## Gamma-glutamylcyclotransferase 2-3 (GGCT2;3) in Arabidopsis thaliana

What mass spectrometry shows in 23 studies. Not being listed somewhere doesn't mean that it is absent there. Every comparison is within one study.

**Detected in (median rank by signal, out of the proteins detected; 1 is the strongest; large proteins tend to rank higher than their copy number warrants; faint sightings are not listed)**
  cultured cells: rank 1600 of 3500 (1 study)
  rosette: rank 1700 of 3800 (3 studies, 1400 to 1900)
  seedling: rank 2300 of 5400 (9 studies, middle half 1800 to 2600)
  leaf: rank 1800 of 3000 (2 studies, 1600 to 1900)
  leaf epidermis: rank 2200 of 3700 (1 study)
  whole plant: rank 2700 of 4900 (3 studies, 1500 to 2800)
  shoot: rank 2900 of 6000 (3 studies, 2100 to 3900)
  root: rank 4000 of 6600 (3 studies, 2900 to 4500)

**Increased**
  carbon starvation vs control with carbon, in atg8 nine-gene mutant — Arabidopsis thaliana plants — 1.6-fold (n=4)

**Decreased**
  phosphate vs phosphate-starved — Arabidopsis thaliana suspension cell cultures — 1.7-fold (n=4)
  phosphate vs phosphite — Arabidopsis thaliana suspension cell cultures — 1.6-fold (n=4)
  pNHP2 line vs wild type — leaves of 28-day-old Arabidopsis thaliana plants — 2.2-fold (n=3)